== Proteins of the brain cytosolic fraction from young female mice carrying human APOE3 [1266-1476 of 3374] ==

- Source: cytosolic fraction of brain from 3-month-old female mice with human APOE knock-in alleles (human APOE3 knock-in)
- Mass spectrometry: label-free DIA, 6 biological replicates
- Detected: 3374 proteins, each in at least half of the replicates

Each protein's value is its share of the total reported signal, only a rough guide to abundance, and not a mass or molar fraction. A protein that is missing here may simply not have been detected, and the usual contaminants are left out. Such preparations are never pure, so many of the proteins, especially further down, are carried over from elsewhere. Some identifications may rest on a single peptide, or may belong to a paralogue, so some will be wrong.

Proto-oncogene tyrosine-protein kinase Src (Src): 95 ppm, usual location: cell membrane and mitochondrion; F-box only protein 22 (Fbxo22): 95 ppm, usual location: cytoplasm and myofibril; Annexin A6 (Anxa6): 95 ppm, usual location: cytoplasm and melanosome; Small ribosomal subunit protein uS17 (Rps11): 95 ppm, usual location: cytoplasm and nucleus; Caprin-1 (Caprin1): 95 ppm, usual location: cytoplasm and cytoplasmic ribonucleoprotein granule; UDP-N-acetylhexosamine pyrophosphorylase-like protein 1 (Uap1l1): 95 ppm; Maleylacetoacetate isomerase (Gstz1): 95 ppm, usual location: cytoplasm; BolA-like protein 1 (Bola1): 95 ppm, usual location: mitochondrion; Liprin-alpha-3 (Ppfia3): 95 ppm, usual location: cytoplasm and cytoplasmic vesicle; Programmed cell death protein 10 (Pdcd10): 95 ppm, usual location: cytoplasm and Golgi; Aldo-keto reductase family 1 member B7 (Akr1b7): 95 ppm, usual location: cytoplasm; Tripartite motif-containing protein 3 (Trim3): 95 ppm, usual location: cytoplasm and early endosome; ATP synthase peripheral stalk subunit OSCP, mitochondrial (Atp5po): 94 ppm, usual location: mitochondrion; Heterogeneous nuclear ribonucleoprotein H2 (Hnrnph2): 94 ppm, usual location: nucleus and nucleoplasm.
cAMP-dependent protein kinase type II-alpha regulatory subunit (Prkar2a): 94 ppm, usual location: cytoplasm and cell membrane; Large ribosomal subunit protein eL19 (Rpl19): 94 ppm, usual location: cytoplasm; Rabankyrin-5 (Ankfy1): 94 ppm, usual location: cytoplasm and endosome membrane; Elongation factor G, mitochondrial (Gfm1): 94 ppm, usual location: mitochondrion; Ribosyldihydronicotinamide dehydrogenase [quinone] (Nqo2): 94 ppm, usual location: cytoplasm; PEST proteolytic signal-containing nuclear protein (Pcnp): 94 ppm, usual location: nucleus; Methyltransferase-like 26 (Mettl26): 94 ppm; 2-aminoethanethiol dioxygenase (Ado): 94 ppm; NCK-interacting protein with SH3 domain (Nckipsd): 94 ppm, usual location: nucleus; G protein-regulated inducer of neurite outgrowth 1 (Gprin1): 94 ppm, usual location: cell membrane and cell projection; RNA-binding protein Ro60 (RO60): 94 ppm, usual location: cytoplasm; Purkinje cell protein 2 (Pcp2): 93 ppm; Zinc finger C2HC domain-containing protein 1A (Zc2hc1a): 93 ppm; Ataxin-10 (Atxn10): 93 ppm, usual location: cytoplasm and perinuclear region.
Eukaryotic translation initiation factor 3 subunit K (Eif3k): 93 ppm, usual location: nucleus and cytoplasm; Secretory carrier-associated membrane protein 3 (Scamp3): 93 ppm, usual location: membrane; Calcium/calmodulin-dependent protein kinase type 1D (Camk1d): 93 ppm, usual location: cytoplasm and nucleus; Mitochondrial peptide methionine sulfoxide reductase (Msra): 93 ppm, usual location: mitochondrion and cytoplasm; Hyaluronan and proteoglycan link protein 1 (Hapln1): 93 ppm, usual location: secreted and extracellular space; Peptidyl-prolyl cis-trans isomerase FKBP3 (Fkbp3): 93 ppm, usual location: nucleus; Rab3 GTPase-activating protein non-catalytic subunit (Rab3gap2): 93 ppm, usual location: cytoplasm and endoplasmic reticulum; Protein phosphatase inhibitor 2 (Ppp1r2): 93 ppm; Microtubule-associated protein RP/EB family member 1 (Mapre1): 93 ppm, usual location: cytoplasm and cytoskeleton; RNA-binding protein FXR2 (Fxr2): 92 ppm, usual location: cytoplasm and cytoplasmic ribonucleoprotein granule; Myelin expression factor 2 (Myef2): 92 ppm, usual location: nucleus; F-actin-capping protein subunit alpha-1 (Capza1): 92 ppm, usual location: cytoplasm and cytoskeleton; Craniofacial development protein 1 (Cfdp1): 92 ppm, usual location: chromosome and centromere; Tubulin--tyrosine ligase-like protein 12 (Ttll12): 92 ppm, usual location: cytoplasm and midbody.
Diacylglycerol kinase beta (Dgkb): 92 ppm, usual location: postsynaptic cell membrane and cell membrane; Septin-2 (Septin2): 92 ppm, usual location: cytoplasm and cytoskeleton; Lambda-crystallin homolog (Cryl1): 91 ppm, usual location: cytoplasm; Leucine-rich PPR motif-containing protein, mitochondrial (Lrpprc): 91 ppm, usual location: mitochondrion and nucleus; Pyridoxine-5'-phosphate oxidase (Pnpo): 91 ppm; MOB-like protein phocein (Mob4): 91 ppm, usual location: cytoplasm and perinuclear region; Guanine nucleotide-binding protein G(I)/G(S)/G(O) subunit gamma-2 (Gng2): 91 ppm, usual location: cell membrane; Adenine phosphoribosyltransferase (Aprt): 91 ppm, usual location: cytoplasm; Sterol carrier protein 2 (Scp2): 91 ppm, usual location: cytoplasm and peroxisome; Secretory carrier-associated membrane protein 1 (Scamp1): 91 ppm, usual location: Golgi and recycling endosome membrane; Potassium-transporting ATPase alpha chain 2 (Atp12a): 91 ppm, usual location: apical cell membrane; Ubiquitin carboxyl-terminal hydrolase 13 (Usp13): 91 ppm, usual location: cytoplasm; Geranylgeranyl pyrophosphate synthase (Ggps1): 91 ppm, usual location: cytoplasm and perinuclear region; Coronin-7 (Coro7): 91 ppm, usual location: Golgi and cytoplasmic vesicle.
AP-1 complex subunit sigma-1A (Ap1s1): 91 ppm, usual location: Golgi and cytoplasmic vesicle membrane; Protein kinase C epsilon type (Prkce): 91 ppm, usual location: cytoplasm and cytoskeleton; Neurabin-2 (Ppp1r9b): 90 ppm, usual location: cytoplasm and cytoskeleton; Clathrin interactor 1 (Clint1): 90 ppm, usual location: cytoplasm and perinuclear region; Proteasome activator complex subunit 1 (Psme1): 90 ppm; Vesicle-associated membrane protein 1 (Vamp1): 90 ppm, usual location: cytoplasmic vesicle and secretory vesicle; Fibroblast growth factor 1 (Fgf1): 90 ppm, usual location: secreted and cytoplasm; Regulating synaptic membrane exocytosis protein 3 (Rims3): 90 ppm, usual location: synapse; Eukaryotic translation elongation factor 1 epsilon-1 (Eef1e1): 90 ppm, usual location: cytoplasm and nucleus; ADP/ATP translocase 2 (Slc25a5): 90 ppm, usual location: mitochondrion and membrane; Methylmalonyl-CoA mutase, mitochondrial (Mmut): 90 ppm, usual location: mitochondrion and cytoplasm; Ermin (Ermn): 90 ppm, usual location: cytoplasm and cytoskeleton; CLIP-associating protein 2 (Clasp2): 90 ppm, usual location: cytoplasm and cytoskeleton; Succinate--CoA ligase [GDP-forming] subunit beta, mitochondrial (Suclg2): 90 ppm, usual location: mitochondrion.
Galactokinase (Galk1): 89 ppm; Catechol O-methyltransferase (Comt): 89 ppm, usual location: cytoplasm and cell membrane; Ubiquitin-like-conjugating enzyme ATG3 (Atg3): 89 ppm, usual location: cytoplasm; mRNA cap guanine-N(7) methyltransferase (Rnmt): 89 ppm, usual location: nucleus; BTB/POZ domain-containing protein 8 (Btbd8): 89 ppm, usual location: cell projection and axon; Serine/threonine-protein kinase DCLK2 (Dclk2): 89 ppm, usual location: cytoplasm and cytoskeleton; Acetyl-CoA carboxylase 1 (Acaca): 89 ppm, usual location: cytoplasm and cytosol; Coatomer subunit beta (Copb1): 89 ppm, usual location: cytoplasm and Golgi; Serine/threonine-protein kinase PAK 3 (Pak3): 88 ppm, usual location: cytoplasm; Perilipin-3 (Plin3): 88 ppm, usual location: lipid droplet and endosome membrane; Striatin (Strn): 88 ppm, usual location: cytoplasm and membrane; NAD(P)H dehydrogenase [quinone] 1 (Nqo1): 88 ppm, usual location: cytoplasm and cytosol; E3 ubiquitin-protein ligase PPP1R11 (Ppp1r11): 88 ppm; Mth938 domain-containing protein (Aamdc): 88 ppm, usual location: cytoplasm.
Protein DDI1 homolog 2 (Ddi2): 87 ppm, usual location: cytoplasm and cytosol; NADP-dependent malic enzyme, mitochondrial (Me3): 87 ppm, usual location: mitochondrion; Interleukin enhancer-binding factor 2 (Ilf2): 87 ppm, usual location: nucleus and nucleolus; Argininosuccinate lyase (Asl): 87 ppm; CDP-diacylglycerol--inositol 3-phosphatidyltransferase (Cdipt): 87 ppm, usual location: endoplasmic reticulum and cell membrane; Protein phosphatase 1B (Ppm1b): 87 ppm, usual location: cytoplasm and cytosol; Programmed cell death protein 6 (Pdcd6): 87 ppm, usual location: endoplasmic reticulum and cytoplasmic vesicle; Glutaredoxin-related protein 5, mitochondrial (Glrx5): 87 ppm, usual location: mitochondrion; Eukaryotic translation initiation factor 3 subunit J-A (Eif3j1): 87 ppm, usual location: cytoplasm; Cysteine-rich protein 2 (Crip2): 87 ppm; Kinesin-1 heavy chain (Kif5b): 86 ppm, usual location: cytoplasm and cytoskeleton; NADH-cytochrome b5 reductase 3 (Cyb5r3): 86 ppm, usual location: endoplasmic reticulum and mitochondrion; Guanine nucleotide-binding protein G(z) subunit alpha (Gnaz): 86 ppm, usual location: membrane; Calcium/calmodulin-dependent protein kinase kinase 2 (Camkk2): 86 ppm, usual location: nucleus and cytoplasm.
ATPase family AAA domain-containing protein 3A (Atad3a): 86 ppm, detected in 3 of 6, usual location: mitochondrion; Bis(5'-nucleosyl)-tetraphosphatase [asymmetrical] (Nudt2): 86 ppm; Exocyst complex component 1 (Exoc1): 86 ppm, usual location: midbody and midbody ring; SAP domain-containing ribonucleoprotein (Sarnp): 86 ppm, usual location: nucleus; Vacuolar protein sorting-associated protein 52 homolog (Vps52): 86 ppm, usual location: Golgi and endosome membrane; CCA tRNA nucleotidyltransferase 1, mitochondrial (Trnt1): 86 ppm, usual location: mitochondrion and cytoplasm; Microtubule cross-linking factor 3 (Mtcl3): 86 ppm, usual location: membrane; Rap guanine nucleotide exchange factor 2 (Rapgef2): 86 ppm, usual location: cytoplasm and perinuclear region; KIF-binding protein (Kifbp): 86 ppm, usual location: cytoplasm and cytoskeleton; Lethal(2) giant larvae protein homolog 1 (Llgl1): 86 ppm, usual location: early endosome membrane and Golgi; Ephexin-1 (Ngef): 86 ppm, usual location: cytoplasm and membrane; Non-selective voltage-gated ion channel VDAC1 (Vdac1): 85 ppm, usual location: mitochondrion and cell membrane; Translation initiation factor eIF2B subunit delta (Eif2b4): 85 ppm, usual location: cytoplasm and cytosol; E3 ubiquitin-protein ligase HECTD1 (Hectd1): 85 ppm.
Omega-amidase NIT2 (Nit2): 85 ppm, usual location: cytoplasm; ELAV-like protein 3 (Elavl3): 85 ppm; Aminoacyl tRNA synthase complex-interacting multifunctional protein 2 (Aimp2): 85 ppm, usual location: cytoplasm and cytosol; Palmitoyl-protein thioesterase 1 (Ppt1): 85 ppm, usual location: lysosome and secreted; Beta-1-syntrophin (Sntb1): 85 ppm, detected in 3 of 6, usual location: cell membrane and sarcolemma; TAR DNA-binding protein 43 (Tardbp): 85 ppm, usual location: nucleus and cytoplasm; [Pyruvate dehydrogenase (acetyl-transferring)] kinase isozyme 3, mitochondrial (Pdk3): 85 ppm, usual location: mitochondrion; Cytochrome b5 (Cyb5a): 85 ppm, usual location: endoplasmic reticulum and microsome membrane; Inosine-5'-monophosphate dehydrogenase 1 (Impdh1): 85 ppm, usual location: cytoplasm and nucleus; Heterogeneous nuclear ribonucleoprotein A0 (Hnrnpa0): 84 ppm, usual location: nucleus; Guanine nucleotide-binding protein subunit beta-5 (Gnb5): 84 ppm, usual location: membrane; Immunoglobulin superfamily member 8 (Igsf8): 84 ppm, usual location: cell membrane; Probable proton-coupled zinc antiporter SLC30A3 (Slc30a3): 84 ppm, usual location: cytoplasmic vesicle and secretory vesicle; cAMP-dependent protein kinase type I-alpha regulatory subunit (Prkar1a): 84 ppm, usual location: cell membrane.
Calumenin (Calu): 84 ppm, usual location: endoplasmic reticulum and Golgi; Complement C1q subcomponent subunit C (C1qc): 84 ppm, usual location: secreted and cell surface; Striatin-3 (Strn3): 84 ppm, usual location: cytoplasm and membrane; Carboxypeptidase E (Cpe): 84 ppm, usual location: cytoplasmic vesicle and secretory vesicle; Phospholipase A-2-activating protein (Plaa): 84 ppm, usual location: nucleus and cytoplasm; Methylcrotonoyl-CoA carboxylase subunit alpha, mitochondrial (Mccc1): 84 ppm, usual location: mitochondrion; Methylosome protein WDR77 (Wdr77): 84 ppm, usual location: nucleus and cytoplasm; Centrosomal protein of 170 kDa protein B (Cep170b): 84 ppm, usual location: cytoplasm and cytoskeleton; Syntaxin-12 (Stx12): 83 ppm, usual location: endosome membrane and Golgi; Succinate dehydrogenase [ubiquinone] flavoprotein subunit, mitochondrial (Sdha): 83 ppm, usual location: mitochondrion; Matrin-3 (Matr3): 83 ppm, usual location: nucleus; Unconventional myosin-XVIIIa (Myo18a): 83 ppm, usual location: Golgi and cytoplasm; Rho-related GTP-binding protein RhoB (Rhob): 83 ppm, usual location: late endosome membrane and cell membrane; Neurolysin, mitochondrial (Nln): 83 ppm, usual location: mitochondrion and cytoplasm.
Splicing factor 3B subunit 3 (Sf3b3): 83 ppm, usual location: nucleus; Neuronal calcium sensor 1 (Ncs1): 83 ppm, usual location: Golgi and postsynaptic density; NudC domain-containing protein 3 (Nudcd3): 83 ppm; Sorting nexin-4 (Snx4): 83 ppm, usual location: early endosome and early endosome membrane; Elongator complex protein 1 (Elp1): 82 ppm, usual location: cytoplasm and nucleus; Tyrosine 3-monooxygenase (Th): 82 ppm, usual location: cytoplasm and perinuclear region; Cytoskeleton-associated protein 5 (Ckap5): 82 ppm, usual location: cytoplasm and cytoskeleton; V-type proton ATPase subunit G 1 (Atp6v1g1): 82 ppm, usual location: apical cell membrane; Protein phosphatase 1F (Ppm1f): 82 ppm; Cullin-4B (Cul4b): 82 ppm, usual location: cytoplasm and nucleus; 1-phosphatidylinositol 4,5-bisphosphate phosphodiesterase gamma-1 (Plcg1): 82 ppm, usual location: cell projection and lamellipodium; Actin-binding protein WASF3 (Wasf3): 82 ppm, usual location: cytoplasm and cytoskeleton; Ras suppressor protein 1 (Rsu1): 82 ppm; CXXC motif containing zinc binding protein (Czib): 82 ppm.
Fibronectin type III and SPRY domain-containing protein 1 (Fsd1): 81 ppm, usual location: cytoplasm and cytoskeleton; RuvB-like 1 (Ruvbl1): 81 ppm, usual location: nucleus and nucleoplasm; Elongin-C (Eloc): 81 ppm, usual location: nucleus; Sorting nexin-5 (Snx5): 81 ppm, usual location: endosome and early endosome; Gamma-aminobutyric acid receptor-associated protein-like 2 (Gabarapl2): 81 ppm, usual location: cytoplasmic vesicle and autophagosome; THO complex subunit 4 (Alyref): 81 ppm, usual location: nucleus and cytoplasm; (3R)-3-hydroxyacyl-CoA dehydrogenase (Hsd17b8): 81 ppm, usual location: mitochondrion; Limbic system-associated membrane protein (Lsamp): 81 ppm, usual location: cell membrane; Protein phosphatase 1 regulatory subunit 1A (Ppp1r1a): 81 ppm; Acetyl-coenzyme A synthetase 2-like, mitochondrial (Acss1): 81 ppm, usual location: mitochondrion; Phosphomannomutase 2 (Pmm2): 81 ppm, usual location: cytoplasm; Fermitin family homolog 2 (Fermt2): 81 ppm, usual location: cytoplasm and cell cortex; Phosphoribosyl pyrophosphate synthase-associated protein 1 (Prpsap1): 80 ppm; Inositol 1,4,5-trisphosphate-gated calcium channel ITPR1 (Itpr1): 80 ppm, usual location: endoplasmic reticulum and cytoplasmic vesicle.
Adenylate kinase isoenzyme 5 (Ak5): 80 ppm, usual location: cytoplasm; Uncharacterized protein C1orf198 homolog (Q8C3W1): 80 ppm, usual location: cytoplasm; BRISC and BRCA1-A complex member 2 (Babam2): 80 ppm, usual location: cytoplasm and nucleus; Protein lin-7 homolog C (Lin7c): 80 ppm, usual location: cell membrane and basolateral cell membrane; Deoxynucleoside triphosphate triphosphohydrolase SAMHD1 (Samhd1): 80 ppm, usual location: nucleus and chromosome; Protein FAM98B (Fam98b): 80 ppm, usual location: nucleus and cytoplasm; Alpha-1-syntrophin (Snta1): 80 ppm, usual location: cell membrane and sarcolemma; Large ribosomal subunit protein eL39 (Rpl39): 80 ppm, usual location: cytoplasm; C-Jun-amino-terminal kinase-interacting protein 4 (Spag9): 80 ppm, usual location: cytoplasm and perinuclear region; Receptor expression-enhancing protein 2 (Reep2): 80 ppm, usual location: membrane; Arylsulfatase B (Arsb): 79 ppm, usual location: lysosome and cell surface; Chloride intracellular channel protein 1 (Clic1): 79 ppm, usual location: nucleus and cytoplasm; Phosphatase and actin regulator 1 (Phactr1): 79 ppm, usual location: cytoplasm and synapse; ATP-dependent RNA helicase DDX19A (Ddx19a): 79 ppm, usual location: cytoplasm and nucleus.
WD repeat domain phosphoinositide-interacting protein 2 (Wipi2): 79 ppm, usual location: preautophagosomal structure membrane; Migration and invasion enhancer 1 (Mien1): 79 ppm, usual location: cytoplasm and cytosol; DnaJ homolog subfamily C member 5 (Dnajc5): 79 ppm, usual location: cytoplasm and cytosol; Saccharopine dehydrogenase-like oxidoreductase (Sccpdh): 79 ppm; EH domain-containing protein 1 (Ehd1): 79 ppm, usual location: recycling endosome membrane and early endosome membrane; Clustered mitochondria protein homolog (Cluh): 79 ppm, usual location: cytoplasm and cytoplasmic granule; Coiled-coil domain-containing protein 6 (Ccdc6): 79 ppm, usual location: cytoplasm and cytoskeleton; Histamine N-methyltransferase (Hnmt): 79 ppm, usual location: cytoplasm; FERM, ARHGEF and pleckstrin domain-containing protein 1 (Farp1): 79 ppm, usual location: cell membrane and synapse; AP-3 complex subunit sigma-2 (Ap3s2): 78 ppm, usual location: Golgi and cytoplasmic vesicle membrane; NAD kinase 2, mitochondrial (Nadk2): 78 ppm, usual location: mitochondrion; Phosphatidylinositol transfer protein beta isoform (Pitpnb): 78 ppm, usual location: Golgi and endoplasmic reticulum; Mitochondrial import receptor subunit TOM34 (Tomm34): 78 ppm, usual location: cytoplasm and mitochondrion; Ubiquitin-protein ligase E3A (Ube3a): 78 ppm, usual location: cytoplasm and nucleus.
Heterogeneous nuclear ribonucleoprotein L-like (Hnrnpll): 78 ppm; Ras-related protein Rab-3D (Rab3d): 78 ppm, detected in 3 of 6, usual location: cell membrane; Cysteine sulfinic acid decarboxylase (Csad): 78 ppm; Poly(rC)-binding protein 3 (Pcbp3): 78 ppm, usual location: cytoplasm; Rab-like protein 6 (Rabl6): 77 ppm, usual location: nucleus and cytoplasm; Caskin-1 (Caskin1): 77 ppm, usual location: cytoplasm; Endophilin-A2 (Sh3gl1): 77 ppm, usual location: cytoplasm and early endosome membrane; Lysophosphatidylserine lipase ABHD12 (Abhd12): 77 ppm, usual location: endoplasmic reticulum and mitochondrion; NAD-dependent malic enzyme, mitochondrial (Me2): 77 ppm, usual location: mitochondrion; Transcription factor BTF3 homolog 4 (Btf3l4): 77 ppm; Tyrosine-protein phosphatase non-receptor type substrate 1 (Sirpa): 77 ppm, usual location: membrane; Protein Shroom2 (Shroom2): 77 ppm, usual location: apical cell membrane and cell junction; Phosphoethanolamine/phosphocholine phosphatase (Phospho1): 77 ppm, usual location: extracellular vesicle; Ubiquitin carboxyl-terminal hydrolase isozyme L5 (Uchl5): 77 ppm, usual location: cytoplasm and nucleus.
5'-nucleotidase domain-containing protein 3 (Nt5dc3): 77 ppm.